Title: Small molecules identified in blood plasma of people with rheumatoid arthritis on an anti-inflammatory diet

Blood plasma was collected from people with active rheumatoid arthritis at visits during a short pilot trial of an anti-inflammatory diet that included whole grains such as rye bread. Metabolites were profiled by untargeted reversed-phase LC-MS/MS in positive ion mode and named by matching fragment spectra to reference libraries. Samples from all visits are pooled here.

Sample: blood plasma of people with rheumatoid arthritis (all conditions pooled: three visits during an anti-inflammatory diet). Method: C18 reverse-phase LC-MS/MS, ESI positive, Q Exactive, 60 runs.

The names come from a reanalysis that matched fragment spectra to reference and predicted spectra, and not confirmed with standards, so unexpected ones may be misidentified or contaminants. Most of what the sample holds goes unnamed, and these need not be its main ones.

{"name": "Kynurenine", "runs_identified_in": "56/60"}
{"name": "Piperine", "runs_identified_in": "54/60"}
{"name": "Uric acid", "runs_identified_in": "53/60"}
{"name": "Phenylacetylglutamine", "runs_identified_in": "42/60"}
{"name": "Indolelactic acid", "runs_identified_in": "34/60"}
{"name": "Cortisol", "runs_identified_in": "26/60"}
{"name": "Pantothenic acid", "runs_identified_in": "24/60"}
{"name": "Phenylalanyl-tryptophan", "runs_identified_in": "20/60"}
{"name": "Glycoursodeoxycholic acid", "runs_identified_in": "17/60"}
{"name": "Hypaphorine", "runs_identified_in": "13/60"}
{"name": "Tyrosine", "runs_identified_in": "9/60"}
{"name": "Glycocholic acid", "runs_identified_in": "7/60"}
{"name": "Enterolactone", "runs_identified_in": "6/60"}
{"name": "Arginine", "runs_identified_in": "5/60"}
{"name": "3,4-Dimethoxycinnamic acid", "runs_identified_in": "3/60"}
{"name": "Citalopram", "runs_identified_in": "3/60"}
{"name": "Cletoquine", "runs_identified_in": "3/60"}
{"name": "Hydroxychloroquine", "runs_identified_in": "3/60"}
{"name": "N-Acetylmesalazine", "runs_identified_in": "3/60"}
{"name": "Phenylacetylcarnitine", "runs_identified_in": "3/60"}
{"name": "Trazodone", "runs_identified_in": "3/60"}

Besides host metabolites such as kynurenine, uric acid, cortisol and phenylacetylglutamine, the list carries traces of diet and treatment: piperine from black pepper, enterolactone from plant lignans, and the antirheumatic drug hydroxychloroquine with its desethyl metabolite cletoquine. Drugs such as citalopram and trazodone were matched in only a few runs and reflect individual medication. Library matching alone cannot separate bile acid isomers, so names like glycoursodeoxycholic acid may stand for a related isomer. The 60 runs come from a smaller number of people, each sampled at up to three visits, so they are not 60 independent individuals.